## Conserved oligomeric Golgi complex subunit 2 (COG2) in Saccharomyces cerevisiae

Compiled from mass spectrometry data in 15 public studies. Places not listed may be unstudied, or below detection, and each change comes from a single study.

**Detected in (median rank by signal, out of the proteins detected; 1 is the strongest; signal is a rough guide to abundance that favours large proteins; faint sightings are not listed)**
* cultured cells: no. 2300 of 3900 (13 studies, middle half 2000 to 2800)

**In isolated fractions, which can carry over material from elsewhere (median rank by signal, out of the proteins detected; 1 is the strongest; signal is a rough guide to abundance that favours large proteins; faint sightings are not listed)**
* cultured cells, chromatin: no. 1000 of 4600 (1 study)

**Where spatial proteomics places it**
* golgi apparatus: yeast cells
* Golgi apparatus: yeast cells

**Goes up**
* Saccharomyces cerevisiae cells; 42 °C for 60 min vs 25 °C, Hsf1-depleted Msn2/4-deleted cells: 2.5× (n=3)
* Saccharomyces cerevisiae cells; 37 °C for 60 min vs 25 °C, Hsf1-depleted Msn2/4-deleted cells: 2.8× (n=3)
* Saccharomyces cerevisiae anchor-away strain cells; 42 °C for 30 min vs 25 °C, control strain: 2.2× (n=3)
* Saccharomyces cerevisiae anchor-away strain cells; Hsf1 depletion with Msn2/Msn4 deletion vs control strain, at 37 °C for 30 min: 1.9× (n=3)